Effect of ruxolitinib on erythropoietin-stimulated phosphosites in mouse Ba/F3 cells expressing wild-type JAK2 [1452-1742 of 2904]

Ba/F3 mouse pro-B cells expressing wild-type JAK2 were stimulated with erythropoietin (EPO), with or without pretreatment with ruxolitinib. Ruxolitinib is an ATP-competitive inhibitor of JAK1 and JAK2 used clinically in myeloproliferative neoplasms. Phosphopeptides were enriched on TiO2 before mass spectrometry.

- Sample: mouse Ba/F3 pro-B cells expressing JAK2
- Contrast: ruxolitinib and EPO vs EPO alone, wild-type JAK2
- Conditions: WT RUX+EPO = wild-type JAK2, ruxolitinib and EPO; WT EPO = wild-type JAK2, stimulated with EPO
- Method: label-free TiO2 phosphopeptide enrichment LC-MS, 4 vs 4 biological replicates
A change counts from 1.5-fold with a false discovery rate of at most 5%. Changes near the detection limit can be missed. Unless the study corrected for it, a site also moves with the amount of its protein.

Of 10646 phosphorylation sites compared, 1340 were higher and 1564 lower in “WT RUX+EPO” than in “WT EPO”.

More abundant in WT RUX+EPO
Transmembrane channel-like protein 8 (Tmc8 T688) [Q7TN58]: 2.1x, 4/4 agree; P2Y purinoceptor 1 (P2ry1 S352) [P49650]: 2.1x, 4/4 agree; Male-specific lethal 1 homolog (Msl1 T398) [Q6PDM1]: 2x, 4/4 agree; RNA polymerase II subunit A C-terminal domain phosphatase (Ctdp1 S860) [Q7TSG2]: 2x, 4/4 agree; Eukaryotic translation initiation factor 4 gamma 3 (Eif4g3 T168) [Q80XI3]: 2x, 4/4 agree; Phosphoglycerate mutase 1 (Pgam1 S118) [Q9DBJ1]: 2x, 4/4 agree; E3 SUMO-protein ligase PIAS1 (Pias1 S506) [O88907]: 2x, 4/4 agree; Acylamino-acid-releasing enzyme (Apeh S187) [Q8R146]: 2x, 2/2 agree; Serine/arginine repetitive matrix protein 2 (Srrm2 S1209) [Q8BTI8]: 2x, 4/4 agree; E3 ubiquitin-protein ligase Topors (Topors S500) [Q80Z37]: 2x, 3/3 agree; E3 ubiquitin-protein ligase Topors (Topors S499) [Q80Z37]: 2x, 3/3 agree; Mitogen-activated protein kinase kinase kinase 20 (Map3k20 S687) [Q9ESL4]: 2x, 4/4 agree; Btk-PH-domain binding protein (Mllt1 S463) [Q9ERL0]: 2x, 4/4 agree; Proline-, glutamic acid- and leucine-rich protein 1 (Pelp1 S7) [Q9DBD5]: 2x, 4/4 agree; WASH complex subunit 2 (Washc2 S157 and/or S159) [Q6PGL7]: 2x, 4/4 agree; Rho GTPase-activating protein 6 (Arhgap6 S718) [O54834]: 2x, 4/4 agree; Zinc finger protein 217 (Zfp217 S448 and/or S452) [Q3U0X6]: 2x, 3/3 agree; Protein-tyrosine-phosphatase (Ptpn21 S676) [Q62136]: 2x, 4/4 agree; Denticleless protein homolog (Dtl T515) [Q3TLR7]: 2x, 4/4 agree.
A-kinase anchor protein 13 (Akap13 S1858) [E9Q394]: 2x, 3/3 agree; E3 ubiquitin-protein ligase CBL-B (Cblb S525) [Q3TTA7]: 2x, 4/4 agree; Mitochondrial dynamics protein MID51 (Mief1 S55) [Q8BGV8]: 2x, 4/4 agree; Microtubule-associated protein 1S (Map1s S724) [Q8C052]: 2x, 4/4 agree; Denticleless protein homolog (Dtl S675) [Q3TLR7]: 2x, 4/4 agree; RNA polymerase II subunit A C-terminal domain phosphatase (Ctdp1 S863) [Q7TSG2]: 2x, 4/4 agree; Zinc finger CCCH domain-containing protein 4 (Zc3h4 S1270) [Q6ZPZ3]: 2x, 4/4 agree; Nucleosome assembly protein 1-like 4 (Nap1l4 S49) [Q78ZA7]: 2x, 3/3 agree; Histone acetyltransferase KAT5 (Kat5 S199) [Q8CHK4]: 2x, 2/2 agree; Nuclear receptor corepressor 1 (Ncor1 S1997) [Q60974]: 2x, 4/4 agree; Lamin-B1 (Lmnb1 S405 and/or S406 and/or S409) [P14733]: 2x, 4/4 agree; Atrophin-1 (Atn1 S724) [O35126]: 2x, 4/4 agree; Sorbin and SH3 domain-containing protein 1 (Sorbs1 S1205) [Q62417]: 2x, 4/4 agree; Cohesin subunit SA-1 (Stag1 S24) [Q9D3E6]: 2x, 4/4 agree; Transmembrane channel-like protein 8 (Tmc8 S683) [Q7TN58]: 2x, 4/4 agree; Trinucleotide repeat-containing gene 18 protein (Tnrc18 S964) [Q80WC3]: 2x, 4/4 agree; Transcriptional regulator ATRX (Atrx S719) [Q61687]: 2x, 4/4 agree; Cytoplasmic polyadenylation element-binding protein 4 (Cpeb4 S99) [Q7TN98]: 2x, 3/3 agree; DnaJ homolog subfamily C member 5 (Dnajc5 S15) [P60904]: 2x, 4/4 agree.
Myosin light chain kinase, smooth muscle (Mylk S355) [Q6PDN3]: 2x, 4/4 agree; Zinc finger protein ubi-d4 (Dpf2 S142) [Q61103]: 2x, 4/4 agree; Structural maintenance of chromosomes protein 1A (Smc1a S358) [Q9CU62]: 2x, 4/4 agree; DNA topoisomerase 2-beta (Top2b S1387) [Q64511]: 2x, 4/4 agree; U4/U6 small nuclear ribonucleoprotein Prp31 (Prpf31 T455) [Q8CCF0]: 2x, 4/4 agree; DNA-binding protein Ikaros (Ikzf1 S63) [Q03267]: 2x, 4/4 agree; Lamin-B1 (Lmnb1 S14) [P14733]: 2x, 3/3 agree; Stromal interaction molecule 2 (Stim2 S518) [P83093]: 2x, 4/4 agree; Serine/arginine-rich splicing factor 2 (Srsf2 S185) [Q62093]: 2x, 4/4 agree; Condensin complex subunit 1 (Ncapd2 S598) [Q8K2Z4]: 2x, 4/4 agree; Protein PAT1 homolog 1 (Patl1 S184) [Q3TC46]: 2x, 4/4 agree; Lysine-specific demethylase 3B (Kdm3b S552) [Q6ZPY7]: 2x, 3/3 agree; Phosphatidate cytidylyltransferase 2 (Cds2 S36) [Q99L43]: 2x, 3/3 agree; Guanine nucleotide exchange factor subunit RIC1 (Ric1 S1188) [Q69ZJ7]: 2x, 2/2 agree; E3 ubiquitin-protein ligase Topors (Topors T492) [Q80Z37]: 2x, 3/3 agree; Kinesin-like protein (Kif13b S1380) [E9Q4K7]: 2x, 4/4 agree; Non-structural maintenance of chromosomes element 4 (Nsmce4a S375) [G3XA30]: 2x, 4/4 agree; Serine/arginine repetitive matrix protein 2 (Srrm2 T1692) [Q8BTI8]: 2x, 3/3 agree; Intermembrane lipid transfer protein VPS13A (Vps13a S835) [Q5H8C4]: 2x, 4/4 agree.
RNA binding motif protein, X-linked-like-1 (Rbmxl1 S349) [Q91VM5]: 2x, 4/4 agree; Splicing factor, arginine/serine-rich 19 (Scaf1 S939) [Q5U4C3]: 2x, 4/4 agree; Mediator of RNA polymerase II transcription subunit 1 (Med1 S772) [Q925J9]: 2x, 4/4 agree; Girdin (Ccdc88a S237) [Q5SNZ0]: 2x, 3/3 agree; Serine/threonine-protein kinase WNK1 (Wnk1 S2140) [P83741]: 2x, 3/3 agree; Transmembrane protein 94 (Tmem94 S221 and/or S225) [Q7TSH8]: 2x, 3/3 agree; ATP-binding cassette sub-family F member 1 (Abcf1 S103) [Q6P542]: 2x, 4/4 agree; Epidermal growth factor receptor substrate 15-like 1 (Eps15l1 S794) [Q60902]: 2x, 3/3 agree; Epsin-1 (Epn1 T469) [Q80VP1]: 2x, 4/4 agree; Ribosomal protein S6 kinase delta-1 (Rps6kc1 S787) [Q8BLK9]: 2x, 4/4 agree; Forkhead box protein K1 (Foxk1 S458) [P42128]: 2x, 4/4 agree; Pericentriolar material 1 protein (Pcm1 S1492) [Q9R0L6]: 2x, 4/4 agree; TSC22 domain family protein 4 (Tsc22d4 S165) [Q9EQN3]: 2x, 4/4 agree; General transcription factor 3C polypeptide 1 (Gtf3c1 S1890) [Q8K284]: 2x, 4/4 agree; ATP-binding cassette, sub-family C (CFTR/MRP), member 4 (Abcc4 T646) [E9Q236]: 2x, 4/4 agree; Forkhead box protein K1 (Foxk1 S431) [P42128]: 2x, 4/4 agree; Treacle protein (Tcof1 S413 and/or S414) [O08784]: 2x, 4/4 agree; MRG/MORF4L-binding protein (Mrgbp S191) [Q9DAT2]: 2x, 3/3 agree; Serine/arginine repetitive matrix protein 1 (Srrm1 S814) [Q52KI8]: 1.9x, 4/4 agree.
CAP-Gly domain-containing linker protein 1 (Clip1 S203) [Q922J3]: 1.9x, 4/4 agree; Plectin (Plec T4630) [Q9QXS1]: 1.9x, 3/3 agree; E1A-binding protein p400 (Ep400 S754) [Q8CHI8]: 1.9x, 4/4 agree; Hyccin (Hycc1 S485) [Q6P9N1]: 1.9x, 4/4 agree; Retinoblastoma-like protein 2 (Rbl2 S636 and/or T639) [Q64700]: 1.9x, 3/3 agree; Cell cycle regulator of non-homologous end joining (Cyren S122) [Q8BHZ5]: 1.9x, 4/4 agree; Cell cycle regulator of non-homologous end joining (Cyren S132) [Q8BHZ5]: 1.9x, 4/4 agree; Reticulon-4 (Rtn4 S836) [Q99P72]: 1.9x, 4/4 agree; S1 RNA-binding domain-containing protein 1 (Srbd1 S168) [Q497V5]: 1.9x, 3/3 agree; EEF1A lysine methyltransferase 1 (Eef1akmt1 S4) [Q9CY45]: 1.9x, 4/4 agree; UBX domain-containing protein 6 (Ubxn6 S36) [Q99PL6]: 1.9x, 4/4 agree; Splicing factor 45 (Rbm17 T71) [Q8JZX4]: 1.9x, 4/4 agree; Inactive tyrosine-protein kinase PEAK1 (Peak1 S504) [Q69Z38]: 1.9x, 4/4 agree; Phostensin (Ppp1r18 S125 and/or S134) [Q8BQ30]: 1.9x, 4/4 agree; Chromodomain-helicase-DNA-binding protein 4 (Chd4 T1546) [Q6PDQ2]: 1.9x, 4/4 agree; SWI/SNF-related matrix-associated actin-dependent regulator of chromatin subfamily A member 5 (Smarca5 S65) [Q91ZW3]: 1.9x, 4/4 agree; PIH1 domain-containing protein 1 (Pih1d1 S16) [Q9CQJ2]: 1.9x, 4/4 agree; BUD13 homolog (Bud13 T131) [Q8R149]: 1.9x, 4/4 agree; E3 ubiquitin-protein ligase CBL-B (Cblb S886) [Q3TTA7]: 1.9x, 4/4 agree.
Centrosomal protein of 170 kDa (Cep170 S358) [Q6A065]: 1.9x, 4/4 agree; E3 ubiquitin-protein ligase RNF169 (Rnf169 S355) [E9Q7F2]: 1.9x, 4/4 agree; Predicted gene 3336 (Gm3336 S182 and/or S185) [J3QMQ6]: 1.9x, 4/4 agree; Cell cycle checkpoint control protein RAD9A (Rad9a S373) [Q9Z0F6]: 1.9x, 4/4 agree; SWI/SNF-related matrix-associated actin-dependent regulator of chromatin subfamily A containing DEAD/H box 1 (Smarcad1 S124) [Q04692]: 1.9x, 4/4 agree; E3 ubiquitin-protein ligase MYCBP2 (Mycbp2 S2859) [Q7TPH6]: 1.9x, 4/4 agree; Serine/threonine-protein kinase B-raf (Braf S348) [P28028]: 1.9x, 4/4 agree; Ubiquitin carboxyl-terminal hydrolase 37 (Usp37 S650) [Q8C0R0]: 1.9x, 4/4 agree; Iron-sulfur cluster assembly enzyme ISCU (Iscu S15) [Q9D7P6]: 1.9x, 4/4 agree; EEF1A lysine methyltransferase 1 (Eef1akmt1 S2) [Q9CY45]: 1.9x, 4/4 agree; Centrosomal protein of 170 kDa (Cep170 S355) [Q6A065]: 1.9x, 4/4 agree; Retinoblastoma-like protein 2 (Rbl2 T1027 and/or S1031) [Q64700]: 1.9x, 2/2 agree; Mediator of RNA polymerase II transcription subunit 1 (Med1 S1484) [Q925J9]: 1.9x, 4/4 agree; Histone acetyltransferase KAT7 (Kat7 S138) [Q5SVQ0]: 1.9x, 4/4 agree; Death-inducer obliterator 1 (Dido1 S1035) [Q8C9B9]: 1.9x, 4/4 agree; Zinc finger and BTB domain-containing protein 38 (Zbtb38 S741) [Q3LR78]: 1.9x, 4/4 agree; Ubinuclein-1 (Ubn1 S173 and/or S175) [Q4G0F8]: 1.9x, 4/4 agree; Rho GTPase-activating protein 6 (Arhgap6 S675) [O54834]: 1.9x, 4/4 agree; Protein spinster homolog 3 (Spns3 T509) [Q9D232]: 1.9x, 4/4 agree.
Rho guanine nucleotide exchange factor 2 (Arhgef2 S885) [Q60875]: 1.9x, 4/4 agree; Transcriptional regulator ATRX (Atrx S717) [Q61687]: 1.9x, 4/4 agree; STE20-like serine/threonine-protein kinase (Slk S643) [O54988]: 1.9x, 4/4 agree; Probable E3 ubiquitin-protein ligase IRF2BPL (Irf2bpl S638) [Q8K3X4]: 1.9x, 4/4 agree; Microtubule-associated protein 1S (Map1s S714) [Q8C052]: 1.9x, 4/4 agree; Protein phosphatase 1 regulatory subunit 35 (Ppp1r35 S53) [Q9D8C8]: 1.9x, 4/4 agree; Microtubule-associated serine/threonine-protein kinase 3 (Mast3 S156) [Q3U214]: 1.9x, 4/4 agree; Ubiquitin carboxyl-terminal hydrolase 34 (Usp34 S3396) [Q6ZQ93]: 1.9x, 4/4 agree; E3 ubiquitin-protein ligase TRIM56 (Trim56 S450) [Q80VI1]: 1.9x, 4/4 agree; Serine/arginine repetitive matrix protein 2 (Srrm2 S2360) [Q8BTI8]: 1.9x, 4/4 agree; Constitutive coactivator of PPAR-gamma-like protein 1 (FAM120A S1021) [Q6A0A9]: 1.9x, 4/4 agree; E3 ubiquitin-protein ligase RNF169 (Rnf169 S358 and/or S361) [E9Q7F2]: 1.9x, 4/4 agree; Unconventional myosin-IXb (Myo9b S1235) [Q9QY06]: 1.9x, 3/3 agree; CRK SH3-binding GNRP (Rapgef1 S329) [Q91ZZ2]: 1.9x, 4/4 agree; Coiled-coil domain-containing protein 88B (Ccdc88b S1375) [Q4QRL3]: 1.9x, 4/4 agree; Zinc finger protein 687 (Znf687 S243) [Q9D2D7]: 1.9x, 4/4 agree; Axin-1 (Axin1 S75 and/or S77 and/or T79) [O35625]: 1.9x, 3/3 agree; Plasma membrane calcium-transporting ATPase 1 (Atp2b1 S1177) [G5E829]: 1.9x, 4/4 agree; Atrophin-1 (Atn1 S731) [O35126]: 1.9x, 4/4 agree.
Treacle protein (Tcof1 S421) [O08784]: 1.9x, 3/3 agree; Enhancer of mRNA-decapping protein 4 (Edc4 S745) [Q3UJB9]: 1.9x, 4/4 agree; Rho GTPase-activating protein 21 (Arhgap21 S1425) [Q6DFV3]: 1.9x, 4/4 agree; Rho GTPase-activating protein 21 (Arhgap21 S1427) [Q6DFV3]: 1.9x, 4/4 agree; SWI/SNF-related matrix-associated actin-dependent regulator of chromatin subfamily A member 2 (Smarca2 S593) [Q6DIC0]: 1.9x, 4/4 agree; Na(+)/H(+) exchange regulatory cofactor NHE-RF1 (Nherf1 S275) [P70441]: 1.9x, 4/4 agree; Protein SON (Son S1727) [Q9QX47]: 1.9x, 3/3 agree; Ribosomal protein S6 kinase delta-1 (Rps6kc1 S790) [Q8BLK9]: 1.9x, 4/4 agree; Bifunctional 3'-5' exonuclease/ATP-dependent helicase WRN (Wrn S1045) [O09053]: 1.9x, 4/4 agree; Large neutral amino acids transporter small subunit 3 (Slc43a1 S267) [Q8BSM7]: 1.9x, 4/4 agree; N-alpha-acetyltransferase 10 (Naa10 S209) [Q9QY36]: 1.9x, 4/4 agree; AF4/FMR2 family member 1 (Aff1 S183) [O88573]: 1.9x, 4/4 agree; YEATS domain-containing protein 2 (Yeats2 S534) [Q3TUF7]: 1.9x, 4/4 agree.

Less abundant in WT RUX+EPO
FK506-binding protein 15 (Fkbp15 S1190) [Q6P9Q6]: 2.6x, 2/2 agree; Nuclear receptor coactivator 7 (Ncoa7 S214) [Q6DFV7]: 2.6x, 4/4 agree; Nuclear receptor coactivator 7 (Ncoa7 S211) [Q6DFV7]: 2.6x, 4/4 agree; Nuclear envelope pore membrane protein POM 121 (Pom121 S370) [Q8K3Z9]: 2.6x, 4/4 agree; YTH domain-containing protein 1 (Ythdc1 S425) [E9Q5K9]: 2.6x, 4/4 agree; Transcription factor Gibbin (Ahdc1 S1498 and/or T1502) [Q6PAL7]: 2.6x, 3/3 agree; Cyclic AMP-dependent transcription factor ATF-2 (Atf2 S94 and/or T98) [P16951]: 2.6x, 4/4 agree; Mitotic deacetylase associated SANT domain protein (Mideas T620) [E9Q2I4]: 2.6x, 3/3 agree; C2 domain-containing protein 5 (C2cd5 S662) [Q7TPS5]: 2.6x, 4/4 agree; Eukaryotic translation initiation factor 4B (Eif4b S445) [Q8BGD9]: 2.6x, 4/4 agree; Pyridoxal-dependent decarboxylase domain-containing protein 1 (Pdxdc1 T691) [Q99K01]: 2.6x, 4/4 agree; Proteasome adapter and scaffold protein ECM29 (Ecpas S828) [Q6PDI5]: 2.6x, 4/4 agree; Nuclear envelope pore membrane protein POM 121 (Pom121 S367) [Q8K3Z9]: 2.6x, 4/4 agree; Target of EGR1 protein 1 (Toe1 S349) [Q9D2E2]: 2.6x, 4/4 agree; Wings apart-like protein homolog (Wapal S313) [B7ZP47]: 2.6x, 3/3 agree; Coiled-coil domain-containing protein 6 (Ccdc6 S237) [D3YZP9]: 2.6x, 4/4 agree; Proline-rich protein 12 (Prr12 T1555 and/or S1562) [E9PYL2]: 2.6x, 3/3 agree.
Serine/arginine repetitive matrix protein 1 (Srrm1 T666) [Q52KI8]: 2.6x, 4/4 agree; Oxysterol-binding protein-related protein 8 (Osbpl8 S342) [B9EJ86]: 2.6x, 4/4 agree; Transcriptional regulator ATRX (Atrx S766) [Q61687]: 2.6x, 4/4 agree; Polyhomeotic-like protein 3 (Phc3 S312) [Q8CHP6]: 2.6x, 4/4 agree; TBC1 domain family member 5 (Tbc1d5 S546) [Q80XQ2]: 2.5x, 4/4 agree; Kinase suppressor of Ras 1 (Ksr1 S300) [Q61097]: 2.5x, 2/2 agree; TBC1 domain family member 5 (Tbc1d5 S578) [Q80XQ2]: 2.5x, 2/2 agree; HECT domain E3 ubiquitin protein ligase 4 (Hectd4 S1498) [E9Q2E4]: 2.5x, 4/4 agree; Src kinase-associated phosphoprotein 2 (Skap2 S247) [Q3UND0]: 2.5x, 2/2 agree; Signal recognition particle receptor subunit alpha (Srpra S296) [Q9DBG7]: 2.5x, 4/4 agree; Glucocorticoid-induced transcript 1 protein (Glcci1 S99) [Q8K3I9]: 2.5x, 3/3 agree; Cyclin-Y (Ccny S324) [Q8BGU5]: 2.5x, 2/2 agree; Probable ATP-dependent RNA helicase DDX10 (Ddx10 S606 and/or S609) [Q80Y44]: 2.5x, 4/4 agree; Transformer-2 protein homolog alpha (Tra2a T22) [Q6PFR5]: 2.5x, 3/3 agree; Large ribosomal subunit protein eL37 (Rpl37 S96) [Q9D823]: 2.5x, 2/2 agree; Tau-tubulin kinase 2 (Ttbk2 S428) [Q3UVR3]: 2.5x, 3/3 agree; Tau-tubulin kinase 2 (Ttbk2 T431) [Q3UVR3]: 2.5x, 3/3 agree.
TBC1 domain family member 15 (Tbc1d15 S662) [Q9CXF4]: 2.5x, 4/4 agree; Aurora kinase A (Aurka S101) [P97477]: 2.5x, 2/2 agree; Serine/threonine-protein kinase PAK 2 (Pak2 S20) [Q8CIN4]: 2.5x, 4/4 agree; Autophagy-related protein 2 homolog B (Atg2b S1571) [Q80XK6]: 2.5x, 3/3 agree; Kinesin-like protein KIF15 (Kif15 S568) [Q6P9L6]: 2.5x, 4/4 agree; AT-rich interactive domain-containing protein 4B (Arid4b S830) [A2CG63]: 2.5x, 2/2 agree; E3 ubiquitin-protein ligase UHRF1 (Uhrf1 S76) [Q8VDF2]: 2.5x, 3/3 agree; Protein scribble homolog (Scrib S1287) [Q80U72]: 2.5x, 4/4 agree; Condensin complex subunit 2 (Ncaph T46) [Q8C156]: 2.5x, 4/4 agree; Melanoma inhibitory activity protein 2 (Mia2 S1117) [Q91ZV0]: 2.5x, 4/4 agree; Sequestosome-1 (Sqstm1 T272) [Q64337]: 2.5x, 4/4 agree; Splicing factor, suppressor of white-apricot homolog (Sfswap S887) [Q3USH5]: 2.5x, 3/3 agree; Protein ELYS (Ahctf1 S1928) [Q8CJF7]: 2.5x, 4/4 agree; Coiled-coil domain-containing protein 6 (Ccdc6 S233) [D3YZP9]: 2.5x, 4/4 agree; Nuclear envelope pore membrane protein POM 121 (Pom121 S373) [Q8K3Z9]: 2.5x, 4/4 agree; E3 ubiquitin-protein ligase DZIP3 (Dzip3 S1105) [Q7TPV2]: 2.5x, 3/3 agree; Targeting protein for Xklp2 (Tpx2 S737) [A2APB8]: 2.5x, 4/4 agree.
Protein cramped-like (Cramp1 S304) [Q6PG95]: 2.5x, 3/3 agree; Unconventional myosin-XIX (Myo19 S896) [Q5SV80]: 2.5x, 3/3 agree; Proto-oncogene vav (Vav1 S285) [P27870]: 2.5x, 3/3 agree; Protein capicua homolog (Cic S2275 and/or S2284) [Q924A2]: 2.5x, 4/4 agree; CUE domain-containing protein 1 (Cuedc1 S40) [Q8R3V6]: 2.5x, 2/2 agree; RNA polymerase-associated protein LEO1 (Leo1 S278) [Q5XJE5]: 2.5x, 3/3 agree; Far upstream element-binding protein 2 (Khsrp S194) [Q3U0V1]: 2.5x, 4/4 agree; Cap-specific mRNA (nucleoside-2'-O-)-methyltransferase 1 (Cmtr1 S27) [Q9DBC3]: 2.5x, 4/4 agree; RRP12-like protein (Rrp12 S1081) [Q6P5B0]: 2.5x, 4/4 agree; Dual specificity mitogen-activated protein kinase kinase 4 (Map2k4 T389) [P47809]: 2.5x, 2/2 agree; Dual specificity mitogen-activated protein kinase kinase 4 (Map2k4 S392) [P47809]: 2.5x, 2/2 agree; Probable splicing factor YJU2B (Yju2b S300) [Q9D516]: 2.5x, 4/4 agree; Early activation antigen CD69 (Cd69 S7) [P37217]: 2.5x, 3/3 agree; E3 ubiquitin-protein ligase UHRF1 (Uhrf1 S519) [Q8VDF2]: 2.5x, 4/4 agree; NGFI-A-binding protein 2 (Nab2 S171) [Q61127]: 2.5x, 4/4 agree; NKAP domain containing 1 (Nkapd1 S185) [E9PUQ3]: 2.5x, 2/2 agree; Transducin-like enhancer protein 4 (Tle4 S265) [Q62441]: 2.5x, 3/3 agree.
SURP and G-patch domain-containing protein 1 (Sugp1 S134) [Q8CH02]: 2.5x, 4/4 agree; Zinc finger protein 646 (Zfp646 S523) [Q6NV66]: 2.5x, 4/4 agree; GRB2-associated-binding protein 2 (Gab2 S211) [Q9Z1S8]: 2.5x, 4/4 agree; Proliferation marker protein Ki-67 (Mki67 S373) [E9PVX6]: 2.5x, 4/4 agree; Glucocorticoid receptor (Nr3c1 T168) [P06537]: 2.5x, 2/2 agree; Nuclear envelope pore membrane protein POM 121 (Pom121 S355) [Q8K3Z9]: 2.5x, 4/4 agree; Cold shock domain-containing protein E1 (Csde1 S123) [Q91W50]: 2.4x, 4/4 agree; Leucine-rich repeat flightless-interacting protein 1 (Lrrfip1 S302) [Q3UZ39]: 2.4x, 4/4 agree; Sentrin-specific protease 7 (Senp7 S12) [Q8BUH8]: 2.4x, 4/4 agree; Serine/threonine-protein kinase B-raf (Braf S135) [P28028]: 2.4x, 4/4 agree; Zinc finger protein 40 (Hivep1 S65) [Q03172]: 2.4x, 3/3 agree; Proline-rich protein 12 (Prr12 S383) [E9PYL2]: 2.4x, 3/3 agree; Large ribosomal subunit protein P1 (Rplp1 S104) [P47955]: 2.4x, 2/2 agree; Protein NDRG3 (Ndrg3 S334) [Q9QYF9]: 2.4x, 4/4 agree; Serine/threonine-protein kinase LMTK2 (Lmtk2 S1359) [Q3TYD6]: 2.4x, 3/3 agree; Malate dehydrogenase, cytoplasmic (Mdh1 S241) [P14152]: 2.4x, 4/4 agree; TBC1 domain family member 5 (Tbc1d5 S796) [Q80XQ2]: 2.4x, 4/4 agree.
Cyclic AMP-dependent transcription factor ATF-7 (Atf7 S44) [Q8R0S1]: 2.4x, 4/4 agree; Transcriptional regulator ATRX (Atrx S801) [Q61687]: 2.4x, 4/4 agree; Mediator of RNA polymerase II transcription subunit 14 (Med14 S992) [A2ABV5]: 2.4x, 4/4 agree; Intermembrane lipid transfer protein VPS13A (Vps13a S845) [Q5H8C4]: 2.4x, 3/3 agree; PDZ and LIM domain protein 5 (Pdlim5 S134) [Q8CI51]: 2.4x, 4/4 agree; Structure-specific endonuclease subunit EME1 (Eme1 S15) [Q8BJW7]: 2.4x, 3/3 agree; Transcription factor JunD (Jund S100) [P15066]: 2.4x, 4/4 agree; BUD13 homolog (Bud13 S297) [Q8R149]: 2.4x, 4/4 agree; THUMP domain-containing protein 1 (Thumpd1 S88) [Q99J36]: 2.4x, 4/4 agree; Staphylococcal nuclease domain-containing protein 1 (Snd1 S909) [Q78PY7]: 2.4x, 3/3 agree; Rab11 family-interacting protein 1 (Rab11fip1 S158) [Q9D620]: 2.4x, 3/3 agree; Cyclic AMP-dependent transcription factor ATF-2 (Atf2 S289) [P16951]: 2.4x, 4/4 agree; SAM and SH3 domain-containing protein 3 (Sash3 S142) [Q8K352]: 2.4x, 2/2 agree; Transcription intermediary factor 1-beta (Trim28 S473) [Q62318]: 2.4x, 4/4 agree; Deoxynucleotidyltransferase terminal-interacting protein 2 (Dnttip2 S108) [Q8R2M2]: 2.4x, 2/2 agree; MKI67 FHA domain-interacting nucleolar phosphoprotein (Nifk S270) [Q91VE6]: 2.4x, 4/4 agree; Signal-induced proliferation-associated protein 1 (Sipa1 S72) [P46062]: 2.4x, 3/3 agree.
Cytosolic phospholipase A2 (Pla2g4a T268) [P47713]: 2.4x, 4/4 agree; Calmodulin-regulated spectrin-associated protein 1 (Camsap1 S1041) [A2AHC3]: 2.4x, 4/4 agree; Shugoshin 1 (Sgo1 S120) [Q9CXH7]: 2.4x, 3/3 agree; 7SK snRNA methylphosphate capping enzyme (Mepce S126) [Q8K3A9]: 2.4x, 4/4 agree; Bromodomain-containing protein 4 (Brd4 S1153) [Q9ESU6]: 2.4x, 4/4 agree; Serine/threonine-protein kinase 10 (Stk10 T950) [O55098]: 2.4x, 4/4 agree; DnaJ homolog subfamily C member 2 (Dnajc2 S47) [P54103]: 2.4x, 4/4 agree; Zinc finger CCCH-type antiviral protein 1 (Zc3hav1 S344) [Q3UPF5]: 2.4x, 2/2 agree; RalBP1-associated Eps domain-containing protein 1 (Reps1 S482) [O54916]: 2.4x, 3/3 agree; Ubiquitin carboxyl-terminal hydrolase 16 (Usp16 S414) [Q99LG0]: 2.4x, 3/3 agree; Zinc finger BED domain-containing protein 4 (Zbed4 S388) [Q80WQ9]: 2.4x, 3/3 agree; Alanine--tRNA ligase, cytoplasmic (Aars1 S399) [Q8BGQ7]: 2.4x, 3/3 agree; B-cell lymphoma/leukemia 10 (Bcl10 S138) [Q9Z0H7]: 2.4x, 4/4 agree; Protein phosphatase Slingshot homolog 2 (Ssh2 S466) [Q5SW75]: 2.4x, 4/4 agree; Palmitoyltransferase ZDHHC5 (Zdhhc5 S380) [Q8VDZ4]: 2.4x, 4/4 agree; Rho GTPase-activating protein 25 (Arhgap25 S363) [Q8BYW1]: 2.4x, 4/4 agree; TNF receptor-associated factor 1 (Traf1 S63) [P39428]: 2.3x, 3/3 agree.
Peptidyl-prolyl cis-trans isomerase G (Ppig T356) [A2AR02]: 2.3x, 2/2 agree; Negative elongation factor E (Nelfe S49) [P19426]: 2.3x, 4/4 agree; Choline-phosphate cytidylyltransferase A (Pcyt1a T325) [P49586]: 2.3x, 4/4 agree; Myb-binding protein 1A (Mybbp1a T14) [Q7TPV4]: 2.3x, 4/4 agree; Myb-binding protein 1A (Mybbp1a S21) [Q7TPV4]: 2.3x, 4/4 agree; Casein kinase I isoform delta (Csnk1d T347) [Q9DC28]: 2.3x, 3/3 agree; Valine--tRNA ligase (Vars1 S215) [Q9Z1Q9]: 2.3x, 4/4 agree; DNA topoisomerase 2-alpha (Top2a S1211) [Q01320]: 2.3x, 4/4 agree; Heat shock protein 105 kDa (Hsph1 S510) [Q61699]: 2.3x, 2/2 agree; Rho GTPase-activating protein 45 (Arhgap45 S14) [Q3TBD2]: 2.3x, 4/4 agree; Protein capicua homolog (Cic S749) [Q924A2]: 2.3x, 4/4 agree; Cytoplasmic polyadenylation element-binding protein 4 (Cpeb4 S255) [Q7TN98]: 2.3x, 3/3 agree; Nucleolar and coiled-body phosphoprotein 1 (Nolc1 S646) [E9Q5C9]: 2.3x, 2/2 agree; Ras-responsive element-binding protein 1 (Rreb1 S175) [Q3UH06]: 2.3x, 3/3 agree; Nuclear factor NF-kappa-B p100 subunit (Nfkb2 S222) [Q9WTK5]: 2.3x, 3/3 agree; Pre-mRNA cleavage complex 2 protein Pcf11 (Pcf11 S1491) [G3X9Z4]: 2.3x, 3/3 agree; RAS protein activator like-3 (Rasal3 S74) [Q8C2K5]: 2.3x, 4/4 agree.
CLIP-associating protein 2 (Clasp2 S495) [Q8BRT1]: 2.3x, 3/3 agree; Mitotic deacetylase associated SANT domain protein (Mideas S34) [E9Q2I4]: 2.3x, 4/4 agree; Zinc finger protein 800 (Znf800 S593) [Q0VEE6]: 2.3x, 4/4 agree; Large ribosomal subunit protein uL15 (Rpl27a S68) [P14115]: 2.3x, 4/4 agree; Rho GTPase-activating protein 11A (Arhgap11a S284) [Q80Y19]: 2.3x, 3/3 agree; Kinesin-like protein KIF18B (Kif18b S499) [Q6PFD6]: 2.3x, 4/4 agree; DNA polymerase alpha subunit B (Pola2 S126) [P33611]: 2.3x, 4/4 agree; Calpastatin (Cast T309) [P51125]: 2.3x, 2/2 agree; Autophagy-related protein 2 homolog B (Atg2b T1570) [Q80XK6]: 2.3x, 4/4 agree.